# Small molecules in human breast milk from mothers of late preterm infants

Breast milk was collected from mothers whose infants were born late preterm, roughly 34 to 37 weeks of gestation, and profiled by untargeted liquid chromatography–tandem mass spectrometry in positive ion mode after ethanol extraction. Compounds were named by matching their fragment spectra to reference libraries. This approach captures only a small, uneven subset of the metabolites in milk.

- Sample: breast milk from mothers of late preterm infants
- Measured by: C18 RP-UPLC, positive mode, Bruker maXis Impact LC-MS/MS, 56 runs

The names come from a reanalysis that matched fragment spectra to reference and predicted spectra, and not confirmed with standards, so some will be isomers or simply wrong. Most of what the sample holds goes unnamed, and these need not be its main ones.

Tryptophan: found in 53 of 56 runs; Tyrosine: found in 39 of 56 runs; N6-Threonylcarbamoyladenosine: found in 32 of 56 runs; Glycerophosphocholine: found in 24 of 56 runs; Tyrosyl-proline: found in 10 of 56 runs; Piperine: found in 9 of 56 runs; Acetaminophen: found in 7 of 56 runs; Glu-Val-Phe: found in 5 of 56 runs; Riboflavin: found in 3 of 56 runs; Theobromine: found in 3 of 56 runs.

Alongside amino acids, glycerophosphocholine, riboflavin and short peptides likely released from milk proteins, the list includes compounds that come from the mother's diet or medication, namely theobromine from cocoa or tea, piperine from black pepper and the analgesic acetaminophen. These pass into milk and vary between women according to what they consumed, so they reflect exposure rather than milk's own makeup.